# Mycobacterium tuberculosis cydD – Probable 'component linked with the assembly of cytochrome' transport transmembrane ATP-binding protein ABC transporter CydD

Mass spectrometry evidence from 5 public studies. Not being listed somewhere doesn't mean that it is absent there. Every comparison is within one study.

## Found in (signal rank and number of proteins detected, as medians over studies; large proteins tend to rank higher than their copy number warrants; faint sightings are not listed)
cultured cells  no. 1100 of 2500 (4 studies, 620 to 1500)

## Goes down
corramycin (0.125x MIC, 5 d) vs DMSO [Mycobacterium tuberculosis H37Ra cells grown in 7H9 medium with OADC]: 1.5× (n=4)
acid stress pH 4.5 vs pH 6.5 [cell lysate of Mycobacterium tuberculosis clinical isolate S169 cultures]: 2.3× (n=3)